Macaca mulatta BHMT2 – Betaine--homocysteine S-methyltransferase 2

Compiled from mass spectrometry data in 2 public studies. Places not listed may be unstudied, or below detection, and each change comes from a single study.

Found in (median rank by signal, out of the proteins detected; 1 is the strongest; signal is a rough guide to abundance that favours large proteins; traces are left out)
liver | rank 6 of 4900 (1 study)
kidney | rank 120 of 5900 (1 study)

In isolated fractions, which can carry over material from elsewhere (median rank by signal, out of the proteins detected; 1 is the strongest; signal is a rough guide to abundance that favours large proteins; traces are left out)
lens nucleus, water-insoluble fraction | rank 9 of 270 (1 study)
lens nucleus, water-soluble fraction | rank 8 of 180 (1 study)

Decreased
lens nucleus of female rhesus macaques; water-insoluble vs water-soluble fraction, young: 2.5× (n=4)